chromosome 8 open reading frame 82 (C8orf82) in Sus scrofa

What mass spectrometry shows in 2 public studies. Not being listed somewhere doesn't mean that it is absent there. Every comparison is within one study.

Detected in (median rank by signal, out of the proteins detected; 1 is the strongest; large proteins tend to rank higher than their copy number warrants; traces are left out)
• left ventricle; #2600 of 5000 (1 study)
• right ventricle; #2900 of 5000 (1 study)
• left atrium; #3100 of 5200 (1 study)
• right atrium; #3200 of 5200 (1 study)
• longissimus dorsi muscle; #3400 of 5100 (1 study)